== Eukaryotic translation initiation factor 2 subunit 1 (eif2s1b), Danio rerio [Q9I9E9] ==

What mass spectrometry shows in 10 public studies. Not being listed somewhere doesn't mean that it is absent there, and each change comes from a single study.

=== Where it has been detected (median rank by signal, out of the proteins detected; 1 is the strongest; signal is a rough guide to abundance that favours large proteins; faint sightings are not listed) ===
embryo [no. 490 of 2700 (2 studies, 480 to 510)]
PAC2 cells [no. 860 of 6400 (1 study)]
endothelial cells [no. 520 of 2000 (1 study)]
larval trunk [no. 960 of 5700 (1 study)]
larva [no. 470 of 1300 (1 study)]
atrium [no. 980 of 5300 (1 study)]
ventricle [no. 1200 of 5000 (1 study)]
sperm [no. 1400 of 4700 (1 study)]
eye [no. 1300 of 2700 (1 study)]

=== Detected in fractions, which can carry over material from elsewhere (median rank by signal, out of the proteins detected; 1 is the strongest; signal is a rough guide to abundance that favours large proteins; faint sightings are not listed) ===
lens, cortex [no. 430 of 1600 (1 study)]
lens, nucleus [no. 430 of 1500 (1 study)]